== Homo sapiens Eukaryotic peptide chain release factor GTP-binding subunit ERF3B (GSPT2) (entries 1 to 204 of 408) ==

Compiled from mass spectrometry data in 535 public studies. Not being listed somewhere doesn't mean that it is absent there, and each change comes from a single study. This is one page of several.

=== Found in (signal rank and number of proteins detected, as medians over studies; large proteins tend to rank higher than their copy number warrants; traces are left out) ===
• HEK293T cells (Homo sapiens with Severe acute respiratory syndrome coronavirus 2); rank 80 of 5200 (1 study)
• AMO-1 cells; rank 190 of 5300 (1 study)
• OVCAR-8 cells; rank 210 of 6000 (1 study)
• OPM-2 cells; rank 310 of 8100 (1 study)
• cancer cell lines; rank 360 of 7300 (1 study)
• LP-1 cells; rank 390 of 8100 (1 study)
• iPSC-derived astrocytes (Homo sapiens with JC polyomavirus); rank 570 of 7600 (1 study)
• MFM223 and MDA-MB-231 cells; rank 560 of 6900 (1 study)
• HT-29 cells; rank 860 of 9400 (2 studies, 490 to 1200)
• NCI-H292 cells; rank 720 of 6000 (1 study)
• SEM cells; rank 890 of 8100 (1 study)
• GSC456 glioblastoma stem cells; rank 820 of 7000 (1 study)
• TIG-3 cells; rank 840 of 6700 (1 study)
• IMR-32 cells; rank 580 of 3200 (1 study)
• lymphoma cell lines; rank 1000 of 9100 (1 study)
• EBC-1 cells; rank 880 of 7100 (1 study)
• ovarian tumor; rank 1000 of 8900 (1 study)
• aortic smooth muscle cells; rank 800 of 5300 (1 study)
• Huh7 xenograft tumor (Homo sapiens with Mus musculus); rank 750 of 4400 (1 study)
• HEL cells; rank 860 of 5500 (1 study)
• Flp-In 293 cells; rank 1000 of 7700 (1 study)
• endothelial colony forming cells; rank 1100 of 8300 (1 study)
• HEK293 Flp-In cells; rank 1100 of 8400 (1 study)
• iPSC-derived endothelial cells; rank 1000 of 6700 (1 study)
• HMy2.C1R cells; rank 1100 of 7700 (1 study)
• HPAC cells; rank 1000 of 6100 (1 study)
• head and neck squamous cell carcinoma tumor; rank 1300 of 9200 (1 study)
• mature monocyte-derived dendritic cells (Homo sapiens with human herpesvirus 1); rank 850 of 3800 (1 study)
• HAP1 cells; rank 1200 of 7100 (7 studies, 390 to 2200)
• germinal vesicle oocytes; rank 1200 of 6000 (1 study)
• 2-cell embryo; rank 1200 of 6100 (1 study)
• umbilical vein endothelial cells; rank 1200 of 5900 (2 studies, 830 to 1500)
• HepG2 cells; rank 1300 of 7400 (10 studies, middle half 660 to 1800)
• iPSC-derived cortical neurons; rank 1100 of 5500 (2 studies, 930 to 1300)
• prostate cancer cells; rank 1200 of 5800 (2 studies, 840 to 1500)
• DU145 cells; rank 1300 of 6200 (2 studies, 1100 to 1500)
• EGI-1 cells; rank 1200 of 5800 (1 study)
• monocyte-derived mature dendritic cells; rank 1000 of 3900 (1 study)
• BE(2)-C cells; rank 1400 of 7400 (1 study)
• BT-474 cells; rank 1500 of 8000 (2 studies, 410 to 2500)
• iPSC-derived cardiomyocyte differentiation culture; rank 1100 of 4400 (1 study)
• HFF-1 cells; rank 1400 of 6500 (2 studies, 1200 to 1600)
• stem cell-derived cerebral organoids; rank 1300 of 5600 (1 study)
• cardiac fibroblasts; rank 1100 of 3900 (1 study)
• MEG-01 cells; rank 1500 of 7300 (2 studies, 1200 to 1700)
• pancreatic β-like cell spheroids; rank 840 of 2400 (1 study)
• HEK293T cells; rank 1400 of 6300 (15 studies, middle half 840 to 2800)
• MAST109 cells; rank 1600 of 8700 (1 study)
• Mast97 cells; rank 1600 of 8700 (1 study)
• mature monocyte-derived dendritic cells; rank 1100 of 3800 (1 study)
• MCF10A cells; rank 1400 of 6300 (5 studies, 440 to 2600)
• monocyte-derived mature dendritic cells (Homo sapiens with Human alphaherpesvirus 1); rank 1100 of 3900 (1 study)
• blastocyst; rank 1400 of 5800 (1 study)
• OV81.2 cells; rank 1500 of 7200 (1 study)
• mature monocyte-derived dendritic cells (Homo sapiens with human herpesvirus 2); rank 1100 of 3800 (1 study)
• DLD-1 cells; rank 1500 of 6600 (5 studies, 320 to 1600)
• KCNR cells; rank 1800 of 8700 (1 study)
• brain endothelial cells; rank 1800 of 8500 (1 study)
• iPS cells; rank 1300 of 4300 (3 studies, 790 to 2200)
• hippocampus; rank 1300 of 4800 (1 study)
• Calu-3 cells (Homo sapiens with Severe acute respiratory syndrome coronavirus 2); rank 1700 of 7400 (4 studies, 340 to 4400)
• pluripotent stem cell-derived neurons; rank 1200 of 4100 (1 study)
• HUVEC; rank 1700 of 7500 (4 studies, 1100 to 4400)
• induced neurons; rank 1600 of 6900 (4 studies, 560 to 2500)
• MO3.13 cells; rank 770 of 1500 (2 studies, 510 to 1000)
• Huh7 cells; rank 1700 of 7400 (5 studies, 1500 to 4100)
• BeWo b30 cells; rank 1300 of 4000 (1 study)
• MV4-11 cells; rank 1800 of 8100 (2 studies, 1500 to 2100)
• aortic endothelial cells; rank 1900 of 8600 (1 study)
• SiHa cells; rank 760 of 1400 (1 study)
• K562 cells; rank 1700 of 7300 (11 studies, middle half 1300 to 2900)
• KGN cells; rank 1400 of 4600 (2 studies, 840 to 1900)
• cardiac endothelial cells; rank 1900 of 8400 (1 study)
• A2780 cells; rank 1800 of 7300 (3 studies, 1400 to 2200)
• AGS cells; rank 1500 of 5300 (3 studies, 1300 to 1500)
• kidney endothelial cells; rank 1900 of 8500 (1 study)
• left ventricle; rank 1600 of 5800 (2 studies, 1400 to 1800)
• BT40 cells; rank 1400 of 4600 (1 study)
• RPE1 cells; rank 1400 of 4300 (2 studies, 1200 to 1600)
• liver endothelial cells; rank 2000 of 8400 (1 study)
• B-ALL cells; rank 930 of 1800 (1 study)
• MM.1S cells; rank 1700 of 6100 (6 studies, 240 to 5200)
• lung endothelial cells; rank 2000 of 8500 (1 study)
• iPSC-derived midbrain progenitor cells; rank 1800 of 6700 (1 study)
• monocyte-derived mature dendritic cells (Homo sapiens with Human alphaherpesvirus 2); rank 1400 of 3900 (1 study)
• midbrain organoids; rank 1100 of 2500 (1 study)
• blood outgrowth endothelial cells; rank 2100 of 8300 (1 study)
• iPSC-derived astrocytes; rank 1900 of 6900 (3 studies, 1600 to 4700)
• C-33 A cells; rank 840 of 1400 (1 study)
• 22Rv1 cells; rank 1700 of 5400 (4 studies, 490 to 4300)
• N/TERT keratinocytes; rank 1600 of 4700 (1 study)
• hippocampal graft (Homo sapiens with Mus musculus); rank 2000 of 7600 (1 study)
• RCC4 cells; rank 1900 of 6300 (1 study)
• T cells; rank 1500 of 4000 (3 studies, 780 to 3000)
• prostate cancer organoids; rank 2000 of 7100 (1 study)
• MIA PaCa-2 cells; rank 1700 of 5200 (11 studies, middle half 1000 to 3100)
• T-REx-293 cells; rank 2000 of 7100 (2 studies, 1700 to 2300)
• alveolar type 2 epithelial cells; rank 1200 of 2600 (1 study)
• DAOY cells; rank 1800 of 5900 (2 studies, 1400 to 2300)
• astrocytes; rank 1200 of 2400 (1 study)
• LUHMES cells; rank 1700 of 4700 (2 studies, 720 to 2600)
• LGG275 astrocytoma cells; rank 1800 of 5300 (1 study)
• pluripotent stem cells; rank 1800 of 5600 (1 study)
• TT cells; rank 2200 of 8100 (1 study)
• dental pulp stem cells; rank 1600 of 4400 (1 study)
• THP-1 macrophages; rank 1800 of 5500 (4 studies, 790 to 4300)
• Panc 10.05 cells; rank 1800 of 5500 (1 study)
• naive T cells; rank 1800 of 5400 (1 study)
• SK-N-BE(2) cells; rank 1900 of 6000 (1 study)
• H1299 cells; rank 2100 of 7300 (3 studies, 1100 to 3000)
• iPSC-derived neuronal cells; rank 2200 of 7600 (1 study)
• monocyte-derived macrophages; rank 2000 of 5800 (4 studies, 1800 to 2300)
• skeletal muscle; rank 1300 of 2700 (5 studies, 620 to 2600)
• HEK293 cells; rank 2100 of 6800 (28 studies, middle half 800 to 3600)
• induced pluripotent stem cells; rank 2300 of 7800 (14 studies, middle half 1100 to 3500)
• 143B cells; rank 1800 of 4500 (1 study)
• SW1990 cells; rank 2200 of 7000 (1 study)
• trophectoderm-like cells; rank 2400 of 8600 (1 study)
• NB1 cells; rank 2400 of 8300 (2 studies, 1400 to 3500)
• craniopharyngioma; rank 1900 of 5300 (1 study)
• SK-N-BE(2)-C cells; rank 1800 of 4700 (1 study)
• PC-3 cells; rank 2300 of 7500 (5 studies, 610 to 4400)
• iPSC-derived midbrain dopaminergic neurons; rank 2200 of 6800 (2 studies, 2000 to 2400)
• CD8+ T cells; rank 1400 of 2800 (2 studies, 1200 to 1700)
• THP-1 cells (Homo sapiens with Mycobacterium marinum); rank 1500 of 3100 (1 study)
• LS174T cells; rank 2100 of 6000 (1 study)
• Huh1 cells; rank 2100 of 5900 (2 studies, 910 to 3400)
• NCI-H1975 cells; rank 2500 of 7900 (1 study)
• differentiated neural progenitor cells; rank 2200 of 5900 (1 study)
• colorectal tumor; rank 2600 of 8000 (2 studies, 1200 to 3900)
• iPSC-derived neural cells; rank 2600 of 8300 (1 study)
• Panc-1 cells; rank 2400 of 6600 (5 studies, 1100 to 2800)
• primary hepatocytes; rank 2100 of 5400 (2 studies, 2100 to 2200)
• U2OS cells; rank 2400 of 6500 (14 studies, middle half 1600 to 2900)
• myocardium; rank 2300 of 6000 (1 study)
• aortic valve; rank 1800 of 3800 (1 study)
• A549 cells; rank 2500 of 7100 (16 studies, middle half 1500 to 4000)
• skin tumor; rank 2400 of 6500 (1 study)
• anterior lens capsule; rank 2200 of 5500 (1 study)
• granulosa cells; rank 2000 of 4600 (2 studies, 1300 to 2700)
• heart left ventricle; rank 2500 of 6800 (2 studies, 2000 to 2900)
• articular chondrocytes; rank 2500 of 7200 (1 study)
• ES-2 cells; rank 2100 of 4800 (1 study)
• A431 cells; rank 2700 of 8000 (2 studies, 2600 to 2800)
• iPSC-derived neurons; rank 2500 of 6800 (6 studies, 860 to 3700)
• memory T cells; rank 2300 of 5500 (1 study)
• HT-1080 cells; rank 2400 of 6400 (2 studies, 540 to 4300)
• colorectal cancer organoids; rank 2400 of 6300 (2 studies, 650 to 4200)
• embryonic stem cells; rank 2700 of 8100 (4 studies, 2000 to 4500)
• NCI-H2030 cells; rank 2300 of 5600 (2 studies, 840 to 3800)
• SH-SY5Y cells; rank 2700 of 7500 (12 studies, middle half 1700 to 2900)
• BLM cells; rank 2700 of 7700 (1 study)
• COR-L24 cells; rank 2900 of 8500 (1 study)
• Ewing sarcoma cells; rank 2700 of 7300 (1 study)
• pheochromocytoma cells; rank 1900 of 3600 (1 study)
• AML cells; rank 2400 of 5700 (2 studies, 1800 to 2900)
• iPSC-derived dopaminergic neurons; rank 2900 of 8800 (1 study)
• liver; rank 2400 of 5600 (5 studies, 1700 to 4600)
• T-ALL cells; rank 2800 of 7500 (1 study)
• brain microvascular endothelial cells; rank 2200 of 4900 (5 studies, 1000 to 2600)
• A549 cells (Homo sapiens with Severe acute respiratory syndrome coronavirus 2); rank 2200 of 4500 (3 studies, 680 to 4300)
• brain; rank 2600 of 6300 (1 study)
• HaCaT cells; rank 2800 of 7700 (2 studies, 1900 to 3800)
• T47D cells; rank 2500 of 5900 (1 study)
• tumor interstitial fluid; rank 1500 of 2200 (1 study)
• SW620 cells; rank 2600 of 6500 (1 study)
• thymus; rank 1800 of 3100 (1 study)
• OCI cells; rank 1800 of 2900 (1 study)
• U-87 MG cells; rank 3000 of 7900 (2 studies, 1700 to 4200)
• kidney tubular epithelial cells; rank 3200 of 9200 (1 study)
• melanoma cells; rank 2600 of 6100 (2 studies, 2400 to 2900)
• SK-MEL-2 cells; rank 3000 of 8000 (1 study)
• giant cell tumor of bone cells; rank 2900 of 7000 (1 study)
• hTERT RPE-1 cells; rank 3000 of 7800 (2 studies, 1900 to 4100)
• patient-derived tumoroids; rank 2800 of 6600 (1 study)
• fibroblasts (Homo sapiens with human cytomegalovirus); rank 2800 of 6600 (1 study)
• SW480 cells; rank 3100 of 7800 (2 studies, 2800 to 3400)
• neural stem cells; rank 3200 of 8400 (2 studies, 3100 to 3300)
• H9 embryonic stem cells; rank 2300 of 4600 (1 study)
• HCCLM3 cells; rank 2700 of 5800 (1 study)
• SGBS preadipocytes; rank 1800 of 2600 (1 study)
• cortical organoids; rank 2400 of 4900 (3 studies, 1900 to 3900)
• HPAF-II cells; rank 2200 of 3800 (2 studies, 1100 to 3200)
• RC-K8 cells; rank 3100 of 7800 (1 study)
• SK-MEL-147 cells; rank 3100 of 8000 (1 study)
• iPSC-derived cardiomyocytes; rank 2800 of 6500 (3 studies, 1700 to 4100)
• cholangiocytes; rank 3100 of 7500 (1 study)
• JHOC-5 cells; rank 2500 of 5100 (1 study)
• GP2d cells; rank 2800 of 6200 (1 study)
• embryoid bodies; rank 2500 of 4700 (1 study)
• iPSC-derived macrophages; rank 2600 of 5300 (3 studies, 2300 to 3000)
• A549-ACE2 cells (Homo sapiens with Severe acute respiratory syndrome coronavirus 2); rank 2900 of 6300 (1 study)
• MelJuSo cells; rank 3000 of 6700 (1 study)
• brain organoids (Homo sapiens with Oropouche virus); rank 2600 of 5200 (1 study)
• HFFF-TERT fibroblasts (Homo sapiens with human cytomegalovirus); rank 2800 of 5800 (1 study)
• HMC3 cells; rank 3300 of 8100 (2 studies, 2800 to 3800)
• cerebral organoids; rank 3000 of 6800 (5 studies, 2400 to 3300)
• KYSE-270 cells; rank 3400 of 8300 (1 study)
• LNCaP cells; rank 2900 of 6300 (3 studies, 1100 to 4200)
• dentate gyrus; rank 2600 of 4900 (1 study)
• Jurkat cells; rank 3100 of 7100 (10 studies, middle half 1600 to 4100)
• osteoblasts; rank 3100 of 7100 (1 study)
• pancreatic cancer cells; rank 3100 of 7000 (2 studies, 1900 to 4300)
• bone marrow mesenchymal stem cells; rank 2800 of 5500 (2 studies, 2600 to 3000)